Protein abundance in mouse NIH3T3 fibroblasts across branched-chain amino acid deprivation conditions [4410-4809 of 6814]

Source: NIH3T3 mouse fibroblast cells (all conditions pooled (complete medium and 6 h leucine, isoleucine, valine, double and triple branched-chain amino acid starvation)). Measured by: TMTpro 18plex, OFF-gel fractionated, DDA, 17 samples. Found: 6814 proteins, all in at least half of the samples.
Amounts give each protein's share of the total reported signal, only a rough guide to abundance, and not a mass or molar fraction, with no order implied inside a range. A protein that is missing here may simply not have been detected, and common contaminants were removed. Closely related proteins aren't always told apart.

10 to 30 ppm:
8030462N17Rik RIKEN cDNA 8030462N17 gene
Abcb8 Mitochondrial potassium channel ATP-binding subunit
Abraxas2 BRISC complex subunit Abraxas 2
Actr5 Actin-related protein 5
Adam19 Disintegrin and metalloproteinase domain-containing protein 19
Afg2b ATPase family gene 2 protein homolog B
Agpat3 1-acyl-sn-glycerol-3-phosphate acyltransferase gamma
Aktip AKT-interacting protein
Aldh16a1 Aldehyde dehydrogenase family 16 member A1
Ambra1 Activating molecule in BECN1-regulated autophagy protein 1
Amdhd2 N-acetylglucosamine-6-phosphate deacetylase
Ampd3 AMP deaminase
Angel2 Protein angel homolog 2
Ank2 Ankyrin-2
Ankrd13a Ankyrin repeat domain-containing protein 13A
Ankrd54 Ankyrin repeat domain-containing protein 54
Ap3s1 AP-3 complex subunit sigma-1
Ap4e1 AP-4 complex subunit epsilon-1
Apbb2 Amyloid beta precursor protein-binding family B member 2
Arg1 Arginase-1
Arhgap23 Rho GTPase-activating protein 23
Arsa Arylsulfatase A
Asb3 Ankyrin repeat and SOCS box protein 3
Atf7ip Activating transcription factor 7-interacting protein 1
Atp4a Potassium-transporting ATPase alpha chain 1
Atpaf2 ATP synthase mitochondrial F1 complex assembly factor 2
Atrn Attractin
Atxn7l3b Ataxin-7-like protein 3B
B3glct Beta-1,3-glucosyltransferase
B4galt7 Beta-1,4-galactosyltransferase 7
Bag1 BAG family molecular chaperone regulator 1
Bloc1s5 Biogenesis of lysosome-related organelles complex 1 subunit 5
Bpgm Bisphosphoglycerate mutase
Brap BRCA1-associated protein
Brwd1 Bromodomain and WD repeat-containing protein 1
Btrc F-box/WD repeat-containing protein 1A
C1galt1 Glycoprotein-N-acetylgalactosamine 3-beta-galactosyltransferase 1
C4b Complement C4-B
Ccdc102a Coiled-coil domain-containing protein 102A
Ccdc174 Coiled-coil domain-containing protein 174
Ccm2 Cerebral cavernous malformations protein 2 homolog
Ccna2 Cyclin-A2
Cdc20 Cell division cycle protein 20 homolog
Cdk19 Cyclin-dependent kinase 19
Cdk2ap1 Cyclin-dependent kinase 2-associated protein 1
Cebpb CCAAT/enhancer-binding protein beta
Cep350 Centrosome-associated protein 350
Chmp7 Charged multivesicular body protein 7
Chrac1 Chromatin accessibility complex protein 1
Clasrp CLK4-associating serine/arginine rich protein
Cmc2 COX assembly mitochondrial protein 2 homolog
Cmtm4 CKLF-like MARVEL transmembrane domain-containing protein 4
Cnot4 CCR4-NOT transcription complex subunit 4
Col2a1 Collagen alpha-1(II) chain
Commd10 COMM domain-containing protein 10
Cops7b COP9 signalosome complex subunit 7b
Coq7 NADPH-dependent 3-demethoxyubiquinone 3-hydroxylase, mitochondrial
Cpeb2 Cytoplasmic polyadenylation element-binding protein 2
Crcp DNA-directed RNA polymerase III subunit RPC9
Crocc Rootletin
Cryzl1 Quinone oxidoreductase-like protein 1
Cth Cystathionine gamma-lyase
Ctps2 CTP synthase 2
Ctu1 Cytoplasmic tRNA 2-thiolation protein 1
Ctu2 Cytoplasmic tRNA 2-thiolation protein 2
Cybc1 Cytochrome b-245 chaperone 1
Dcaf8 DDB1- and CUL4-associated factor 8
Ddr1 Epithelial discoidin domain-containing receptor 1
Dgcr2 DiGeorge syndrome critical region gene 2
Dhrsx Polyprenol dehydrogenase
Dhx32 Putative pre-mRNA-splicing factor ATP-dependent RNA helicase DHX32
Dicer1 Endoribonuclease Dicer
Dnah12 Dynein axonemal heavy chain 12
Dnajb14 DnaJ homolog subfamily B member 14
Dnmt3a DNA (cytosine-5)-methyltransferase 3A
Drosha Ribonuclease 3
Eef2k Eukaryotic elongation factor 2 kinase
Efcab14 EF-hand calcium-binding domain-containing protein 14
Efnb2 Ephrin-B2
Ehbp1 EH domain-binding protein 1
Eif4ebp1 Eukaryotic translation initiation factor 4E-binding protein 1
Entr1 Endosome-associated-trafficking regulator 1
Ercc5 DNA excision repair protein ERCC-5
Ereg Proepiregulin
Ergic2 Endoplasmic reticulum-Golgi intermediate compartment protein 2
Etnk1 Ethanolamine kinase 1
Exoc6 Exocyst complex component
Exosc1 Exosome complex component CSL4
Faim Fas apoptotic inhibitory molecule 1
Fam118b Protein FAM118B
Fbxl15 F-box/LRR-repeat protein 15
Fem1b Protein fem-1 homolog B
Fibp Acidic fibroblast growth factor intracellular-binding protein
Flot1 Flotillin-1
Frmd4a FERM domain-containing protein 4A
Fyco1 FYVE and coiled-coil domain-containing protein 1
Gatad2a Transcriptional repressor p66 alpha
Gde1 Glycerophosphodiester phosphodiesterase 1
Gemin6 Gem-associated protein 6
Gfer FAD-linked sulfhydryl oxidase ALR
Ggta1 Ggta1 protein
Gins1 DNA replication complex GINS protein PSF1
Gins2 DNA replication complex GINS protein PSF2
Git2 ARF GTPase-activating protein GIT2
Gkap1 G kinase-anchoring protein 1
Gm11639 Predicted gene 11639
Gm29609 Predicted gene 29609
Gmppa Mannose-1-phosphate guanylyltransferase regulatory subunit alpha
Golga4 Golgin subfamily A member 4
Gorab RAB6-interacting golgin
Gosr2 Golgi SNAP receptor complex member 2
Gpat3 Glycerol-3-phosphate acyltransferase 3
Gpr107 Protein GPR107
Grn Progranulin
Gsdme Gasdermin-E
Gtf2h2 General transcription factor IIH subunit 2
Gtf2h4 General transcription factor IIH subunit 4
Gtpbp6 Putative GTP-binding protein 6
Gxylt1 Glucoside xylosyltransferase 1
H3-3a Histone H3.3
H3c1 Histone H3.1
Haus2 HAUS augmin-like complex subunit 2
Hdac3 Histone deacetylase 3
Hdac4 Histone deacetylase 4
Hdac7 Histone deacetylase 7
Hdhd3 Haloacid dehalogenase-like hydrolase domain-containing protein 3
Helz Probable helicase with zinc finger domain
Herc1 HECT and RLD domain-containing E3 ubiquitin protein ligase family member 1
Hexb Beta-hexosaminidase subunit beta
Hint2 Adenosine 5'-monophosphoramidase HINT2
Hjurp Holliday junction recognition protein
Hmces Abasic site processing protein HMCES
Hsd17b11 Estradiol 17-beta-dehydrogenase 11
Hsdl1 Inactive hydroxysteroid dehydrogenase-like protein 1
Hspb1 Heat shock protein beta-1
Hycc1 Hyccin
Ifi204 Interferon-activable protein 204
Igbp1b Immunoglobulin-binding protein 1b
Impa2 Inositol monophosphatase 2
Inpp5f Phosphatidylinositide phosphatase SAC2
Isg20l2 Interferon-stimulated 20 kDa exonuclease-like 2
Itfg1 T-cell immunomodulatory protein
Itgb3 Integrin beta-3
Itm2c Integral membrane protein 2C
Itprip Inositol 1,4,5-trisphosphate receptor-interacting protein
Itsn1 Intersectin-1
Kbtbd2 Kelch repeat and BTB domain-containing protein 2
Kdm3b Lysine-specific demethylase 3B
Kdm4a Lysine-specific demethylase 4A
Kif21b Kinesin-like protein KIF21B
Kmt2b Histone-lysine N-methyltransferase 2B
Lcor Ligand-dependent corepressor
Leng8 Leukocyte receptor cluster member 8 homolog
Lmf1 Lipase maturation factor 1
Lmtk2 Serine/threonine-protein kinase LMTK2
Lrrc57 Leucine-rich repeat-containing protein 57
Lsm1 U6 snRNA-associated Sm-like protein LSm1
Ltbp3 Latent-transforming growth factor beta-binding protein 3
Map2k7 Dual specificity mitogen-activated protein kinase kinase 7
Mapk9 Mitogen-activated protein kinase 9
Mast4 non-specific serine/threonine protein kinase
Mb21d2 Nucleotidyltransferase MB21D2
Mcts2 Malignant T-cell-amplified sequence 2
Mecr Enoyl-[acyl-carrier-protein] reductase, mitochondrial
Med29 Mediator of RNA polymerase II transcription subunit 29
Med7 Mediator of RNA polymerase II transcription subunit 7
Mettl14 N6-adenosine-methyltransferase non-catalytic subunit
Mff Mitochondrial fission factor
Mib1 E3 ubiquitin-protein ligase MIB1
Micall2 MICAL-like protein 2
Mideas Mitotic deacetylase-associated SANT domain protein
Mindy3 Ubiquitin carboxyl-terminal hydrolase MINDY-3
Mkln1 Muskelin
Mkrn2 E3 ubiquitin-protein ligase makorin-2
Mnat1 CDK-activating kinase assembly factor MAT1
Mrpl18 Large ribosomal subunit protein uL18m
Mrpl23 Large ribosomal subunit protein uL23m
Mrpl33 Large ribosomal subunit protein bL33m
Mrpl51 Large ribosomal subunit protein mL51
Mrpl52 Large ribosomal subunit protein mL52
Mtcl2 Microtubule cross-linking factor 2
Mterf3 Transcription termination factor 3, mitochondrial
Mtif3 Translation initiation factor IF-3, mitochondrial
Mtm1 Myotubularin
Mtnd4 NADH-ubiquinone oxidoreductase chain 4
Myo19 Unconventional myosin-XIX
Naa12 N-terminal amino-acid N(alpha)-acetyltransferase NatA
Naa30 N-alpha-acetyltransferase 30
Nacc1 Nucleus accumbens-associated protein 1
Nav3 Neuron navigator 3
Nbn Nibrin
Nbr1 Next to BRCA1 gene 1 protein
Nck2 Cytoplasmic protein NCK2
Nckipsd NCK-interacting protein with SH3 domain
Ncoa2 Nuclear receptor coactivator
Ndfip2 NEDD4 family-interacting protein 2
Ndufaf6 NADH dehydrogenase (ubiquinone) complex I, assembly factor 6
Ndufb3 NADH dehydrogenase [ubiquinone] 1 beta subcomplex subunit 3
Ndufb6 NADH dehydrogenase [ubiquinone] 1 beta subcomplex subunit 6
Nfatc4 Nuclear factor of activated T-cells, cytoplasmic 4
Nfxl1 Nuclear transcription factor, X-box-binding-like 1
Nkiras2 NF-kappa-B inhibitor-interacting Ras-like protein 2
Nol7 U3 small nucleolar RNA-associated protein NOL7
Npdc1 Neural proliferation differentiation and control protein 1
Nptxr Neuronal pentraxin receptor
Nsd3 Histone-lysine N-methyltransferase NSD3
Nsmaf Protein FAN
Nsun6 tRNA (cytosine(72)-C(5))-methyltransferase NSUN6
Orc3 Origin recognition complex subunit 3
Ormdl2 ORM1-like protein 2
Otol1 Otolin-1
Parp4 Protein mono-ADP-ribosyltransferase PARP4
Pask PAS domain-containing serine/threonine-protein kinase
Pcca Propionyl-CoA carboxylase alpha chain, mitochondrial
Pde4dip Myomegalin
Pdgfrb Platelet-derived growth factor receptor beta
Pdk1 [Pyruvate dehydrogenase (acetyl-transferring)] kinase isozyme 1, mitochondrial
Pdp2 [Pyruvate dehydrogenase [acetyl-transferring]]-phosphatase 2, mitochondrial
Pecr Peroxisomal trans-2-enoyl-CoA reductase
Phykpl 5-phosphohydroxy-L-lysine phospho-lyase
Pigw Glucosaminyl-phosphatidylinositol-acyltransferase PIGW
Pik3c3 Phosphatidylinositol 3-kinase catalytic subunit type 3
Pip4k2b Phosphatidylinositol 5-phosphate 4-kinase type-2 beta
Pithd1 PITH domain-containing protein 1
Pkp1 Plakophilin-1
Plcd1 1-phosphatidylinositol 4,5-bisphosphate phosphodiesterase delta-1
Pld3 5'-3' exonuclease PLD3
Plscr2 Phospholipid scramblase
Polr2j DNA-directed RNA polymerase II subunit RPB11
Polr3a DNA-directed RNA polymerase subunit
Pomp Proteasome maturation protein
Pon3 Serum paraoxonase/lactonase 3
Ppp2r3a 3222402P14Rik protein
Prmt9 Protein arginine N-methyltransferase 9
Prpf18 Pre-mRNA-splicing factor 18
Prrx1 Paired mesoderm homeobox protein 1
Prrx2 Paired mesoderm homeobox protein 2
Ptpn21 Tyrosine-protein phosphatase non-receptor type
Ptpn9 Tyrosine-protein phosphatase non-receptor type 9
Ptpra Receptor-type tyrosine-protein phosphatase alpha
Ptprs Receptor-type tyrosine-protein phosphatase S
R3hdm1 R3H domain-containing 1
Rad1 Cell cycle checkpoint protein RAD1
Rad51 DNA repair protein RAD51 homolog 1
Ranbp6 Ran-binding protein 6
Rbm15b Putative RNA-binding protein 15B
Rbm33 RNA-binding protein 33
Rbpms RNA-binding protein with multiple-splicing
Rchy1 RING finger and CHY zinc finger domain-containing protein 1
Rex2 Reduced expression 2
Rgn Regucalcin
Rida 2-iminobutanoate/2-iminopropanoate deaminase
Rmdn1 Regulator of microtubule dynamics protein 1
Rnf11 RING finger protein 11
Rnf181 E3 ubiquitin-protein ligase RNF181
Rngtt mRNA-capping enzyme
Rps6kb1 Ribosomal protein S6 kinase beta-1
Rpusd2 Pseudouridylate synthase RPUSD2
Rras Ras-related protein R-Ras
Samd4b Protein Smaug homolog 2
Scamp2 Secretory carrier-associated membrane protein 2
Selenof Selenoprotein F
Sema3c Semaphorin-3C
Senp1 Sentrin-specific protease 1
Setd6 N-lysine methyltransferase SETD6
Sgcd Delta-sarcoglycan
Sgo2a Shugoshin 2A
Sidt2 SID1 transmembrane family member 2
Sik1 Serine/threonine-protein kinase SIK1
Ska2 SKA complex subunit 2
Ska3 SKA complex subunit 3
Slc12a7 Solute carrier family 12 member 7
Slc12a9 Solute carrier family 12 member 9
Slc27a1 Long-chain fatty acid transport protein 1
Slc30a7 Zinc transporter 7
Slc33a1 Acetyl-coenzyme A transporter 1
Slc39a14 Metal cation symporter ZIP14
Slc44a1 Choline transporter-like protein
Smap2 Stromal membrane-associated protein 2
Smg7 Nonsense-mediated mRNA decay factor SMG7
Snapin SNARE-associated protein Snapin
Snx16 Sorting nexin-16
Sowahc Ankyrin repeat domain-containing protein SOWAHC
Sp3 Transcription factor Sp3
Spg7 Paraplegin
Sptbn5 Spectrin beta, non-erythrocytic 5
Stab1 Stabilin-1
Stard3 StAR-related lipid transfer protein 3
Stim2 Stromal interaction molecule 2
Strip1 Striatin-interacting protein 1
Stx2 Syntaxin-2
Supt7l STAGA complex 65 subunit gamma
Synj1 phosphoinositide 5-phosphatase
Taf10 Transcription initiation factor TFIID subunit 10
Taf6 Transcription initiation factor TFIID subunit 6
Taf6l TAF6-like RNA polymerase II p300/CBP-associated factor-associated factor 65 kDa subunit 6L
Tasor Protein TASOR
Tbc1d10b TBC1 domain family member 10B
Tbx3 T-box transcription factor TBX3
Tbxt T-box transcription factor T
Terf2 Telomeric repeat-binding factor
Tex19.1 Testis-expressed protein 19.1
Tex2 Testis-expressed protein 2
Tgfbr3 Transforming growth factor beta receptor type 3
Tinagl1 Tubulointerstitial nephritis antigen-like
Tlcd1 TLC domain-containing protein 1
Tm7sf3 Transmembrane 7 superfamily member 3
Tmc4 Transmembrane channel-like protein
Tmco1 Calcium load-activated calcium channel
Tmem131 Transmembrane protein 131
Tmem19 Transmembrane protein 19
Tmem263 Transmembrane protein 263
Tmem41b Transmembrane protein 41B
Tmem9b Transmembrane protein 9B
Tnfrsf22 Tumor necrosis factor receptor superfamily member 22
Top3b DNA topoisomerase 3-beta-1
Tpst2 Protein-tyrosine sulfotransferase 2
Traf2 TNF receptor-associated factor 2
Tram2 Translocating chain-associated membrane protein 2
Trappc13 Trafficking protein particle complex subunit 13
Triap1 TP53-regulated inhibitor of apoptosis 1
Trip4 Activating signal cointegrator 1
Trit1 tRNA dimethylallyltransferase
Trmt61a tRNA (adenine(58)-N(1))-methyltransferase catalytic subunit TRMT61A
Tsen15 tRNA-splicing endonuclease subunit Sen15
Tsen2 tRNA-splicing endonuclease subunit Sen2
Tubgcp5 Gamma-tubulin complex component 5
Tyw1 S-adenosyl-L-methionine-dependent tRNA 4-demethylwyosine synthase TYW1
Tyw3 tRNA wybutosine-synthesizing protein 3 homolog
Tyw5 tRNA wybutosine-synthesizing protein 5
Ubac2 Ubiquitin-associated domain-containing protein 2
Ubald1 UBA-like domain-containing protein 1
Ubp1 Upstream-binding protein 1
Ubtd1 Ubiquitin domain-containing protein 1
Ugt1a7 UDP-glucuronosyltransferase 1A7
Unc119b Protein unc-119 homolog B
Upf3b UPF3 regulator of nonsense transcripts homolog B (yeast)
Uros Uroporphyrinogen-III synthase
Usf2 Upstream stimulatory factor 2
Usp32 Ubiquitin carboxyl-terminal hydrolase 32
Vamp3 Vesicle-associated membrane protein 3
Vipas39 Spermatogenesis-defective protein 39 homolog
Vps26c Vacuolar protein sorting-associated protein 26C
Vps50 Syndetin
Vrk2 Serine/threonine-protein kinase VRK2
Wdfy1 WD repeat and FYVE domain-containing protein 1
Wdr6 tRNA (34-2'-O)-methyltransferase regulator WDR6
Wipi1 WD repeat domain phosphoinositide-interacting protein 1
Wwtr1 WW domain-containing transcription regulator protein 1
Xxylt1 Xyloside xylosyltransferase 1
Yif1a Protein YIF1A
Yipf4 Protein YIPF4
Zbtb11 Zinc finger and BTB domain-containing protein 11
Zdhhc17 Palmitoyltransferase ZDHHC17
Zfa Zinc finger autosomal protein
Zfand1 AN1-type zinc finger protein 1
Zfp346 Zinc finger protein 346
Zmym2 Zinc finger MYM-type protein 2
Znf280c Zinc finger protein 280C
Znf800 Zinc finger protein 800
Znhit2 Zinc finger HIT domain-containing protein 2
Znhit3 Zinc finger HIT domain-containing protein 3

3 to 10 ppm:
Ak6 Adenylate kinase isoenzyme 6
Ankrd46 Ankyrin repeat domain-containing protein 46
B3GNT2 N-acetyllactosaminide beta-1,3-N-acetylglucosaminyltransferase 2
Brd1 Bromodomain-containing protein 1
Cfap20 Cilia- and flagella-associated protein 20
Custos Protein CUSTOS
E2f4 Transcription factor E2F4
Fam172a Cotranscriptional regulator FAM172A
Fau 40S ribosomal protein S30
Foxc2 Forkhead box protein C2
Fpgs Folylpolyglutamate synthase, mitochondrial
Frmd8 FERM domain-containing protein 8
Gemin7 Gem-associated protein 7
Ggnbp2 Gametogenetin-binding protein 2
Gstcd Glutathione S-transferase C-terminal domain-containing protein
Gtf2a2 Transcription initiation factor IIA subunit 2
Hmg20a High mobility group protein 20A
Kif22 Kinesin-like protein KIF22
Kin DNA/RNA-binding protein KIN17
Klhdc4 Kelch domain-containing protein 4
Lysmd2 LysM and putative peptidoglycan-binding domain-containing protein 2
Mdm2 E3 ubiquitin-protein ligase Mdm2
Mrpl27 Large ribosomal subunit protein bL27m
Nxf3 Nuclear RNA export factor 3
Pank4 4'-phosphopantetheine phosphatase
Pik3r2 Phosphatidylinositol 3-kinase regulatory subunit beta
Ppp1r13l RelA-associated inhibitor
Ptrhd1 Putative peptidyl-tRNA hydrolase PTRHD1
Rab13 Ras-related protein Rab-13
Rab24 Ras-related protein Rab-24
Rnf220 E3 ubiquitin-protein ligase Rnf220
Sars2 Serine--tRNA ligase, mitochondrial
Slc7a6 Y+L amino acid transporter 2
Stard7 StAR-related lipid transfer protein 7, mitochondrial
Stk25 Serine/threonine-protein kinase 25
Ttl Tubulin--tyrosine ligase
Ttpal Alpha-tocopherol transfer protein-like
Wars2 Tryptophan--tRNA ligase, mitochondrial